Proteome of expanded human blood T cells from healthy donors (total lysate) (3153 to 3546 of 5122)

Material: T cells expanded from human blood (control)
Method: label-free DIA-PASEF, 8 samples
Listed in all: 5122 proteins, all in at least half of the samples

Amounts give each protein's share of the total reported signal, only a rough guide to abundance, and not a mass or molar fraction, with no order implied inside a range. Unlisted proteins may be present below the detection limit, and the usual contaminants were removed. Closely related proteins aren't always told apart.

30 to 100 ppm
AARSD1
ABCB10
ABCC1
ABHD10
ABHD11
ACAD8
ACBD5
ACO1
ADAM8
ADNP
AGA
AHCTF1
AKAP17A
ALDH1B1
AMFR
AMPD3
ANKMY2
AP3M2
APH1A
APOB
ARAP1
ARHGAP27
ARID3B
ARIH2
ARMCX3
ARSB
ATG7
ATM
ATP1B1
ATPAF1
BAG5
BAK1
BAZ1A
BCAP29
BCL2
BCL2L13
BCS1L
BORCS7
BPGM
BRD2
BRD3
BUD31
C2orf49
C9orf78
CA5B
CALHM2
CAPN7
CARD19
CARD8
CASP10
CCDC50
CCDC51
CCL3
CCZ1B/CCZ1
CD84
CEBPZ
CEND1
CERT1
CHAC2
CHAMP1
CHKB
CHUK
CLDND1
CLP1
CNNM3
COG8
COPS7A
COX7A2L
COX7C
CRACR2A
CRYL1
CSNK1D
CYB5A
CYTIP
DCAF8
DCAKD
DDX20
DGUOK
DHFR
DHODH
DHRS4
DICER1
DIMT1
DLG1
DNAAF5
DNAH1
DNPH1
DOK1
DUS3L
DUSP23
EIF2D
ELAC2
ENDOD1
ENOPH1
ERLIN2
EXOC6B
EXOSC7
EZH2
FADD
FAM91A1
FANCI
FAR1
FBXL18
FHL1
FLI1
FLYWCH2
FOCAD
FURIN
FXR2
GALNT7
GFM2
GGA1
GLRX
GNG5
GOLGA2
GOLPH3
GOSR2
GPD2
GPRIN3
GRK6
GSPT2
GTF2B
GTF3C5
H1-1
H1-3
H6PD
HARS2
HCCS
HDGFL3
HDHD2
HDHD3
HINT3
HSD17B8
HSDL1
HYCC1
IDS
IGHM
IGLC2/IGLC3
INTS10
INTS12
INTS9
ISY1
ITK
JAK3
KDM2A
KIAA2013
KIF13B
KIF15
KIF3A
KIFC1
KLHDC4
KRI1
LANCL2
LAS1L
LEMD3
LPCAT4
LRPAP1
LRRC20
LRSAM1
LXN
LYRM7
LZTFL1
MADD
MAEA
MALT1
MAN2B2
MAP3K2
MAP3K4
MARK3
MAX
MCU
MEPCE
METTL13
METTL16
MFN2
MIA2
MIA3
MIER1
MKNK1
MLH1
MMAA
MMGT1
MMTAG2
MMUT
MORC2
MOV10
MPDU1
MPRIP
MRPL13
MRPL16
MRPL2
MRPL30
MRPL34
MRPL40
MRPL46
MRPS12
MRPS6
MTOR
MYCBP
MYCBP2
NAA16
NACC1
NARS2
NAT1
NCAPG2
NCDN
NDUFA6
NDUFAF4
NDUFB7
NDUFS7
NEMF
NEU1
NFYB
NHLRC3
NIF3L1
NIPBL
NLE1
NME7
NMNAT1
NMRAL1
NOB1
NOC3L
NOL11
NOP53
NOTCH2
NPC1
NR3C1
NSD3
NSMCE3
NSUN5
NUBP1
NUDCD3
NUP188
OSTC
OTULINL
PAF1
PARN
PCF11
PCID2
PDCD11
PDCL
PDK3
PDP1
PDPK1
PFKM
PGM2L1
PIK3R4
PIP4K2B
PIR
PLEKHF2
PLGRKT
POFUT1
POGLUT3
POLA2
POLR2G
POLR3A
PPIE
PPIL4
PPP1R10
PPP1R21
PPP2R2D
PPP2R5A
PPP2R5C
PPP2R5E
PPP3R1
PPP4R2
PRKAB1
PRKCQ
PRMT3
PRPF38A
PRPF38B
PRPSAP1
PTEN
PTPN22
PTPN23
PTPN4
PUM1
PYCR1
QDPR
QKI
QPCTL
RAB37
RALGAPB
RAP1GAP2
RAP2A
RAPGEF1
RASA3
RASGRP1
RASSF1
RBCK1
RBM28
RBM34
RCOR3
RDH13
REL
RFX1
RFX5
RIPK3
RMDN3
RNASEH2B
RNF149
RNF2
RNF20
RNF214
RNF31
RP2
RPL22L1
RRM2B
RTF2
S100A9
SAP30BP
SCAF4
SDAD1
SDHC
SEL1L
SERPINA3
SF3B5
SH2D3C
SHPK
SIRT2
SLC25A40
SLC38A1
SLC39A7
SLC67A1
SLFN11
SMAP1
SNTB1
SNX15
SP110
SRA1
STAM2
STAT5A
STK17A
STRN3
STX12
STX16
STX5
SYNRG
TAPBPL
TBC1D10B
TBC1D24
TBC1D9B
TBL3
TDP1
TEX10
TK1
TM7SF3
TMC8
TMED3
TMEM65
TMEM97
TMF1
TNFRSF1B
TNIK
TONSL
TPK1
TRAFD1
TRAPPC11
TRAPPC8
TRBV19
TRIM38
TRIM56
TRIM65
TRIP4
TRMT1
TRMT6
TRRAP
TSSC4
TTC7A
TXNRD2
UAP1
UAP1L1
UBE2S
UCKL1
URI1
USP8
UTP15
UTP3
VIPAS39
VMP1
VPS13C
VPS51
WAPL
WDR36
WDR48
WDR6
WDR75
WIPI2
XPO6
YME1L1
YTHDF1
ZFP91
ZNF326
ZPR1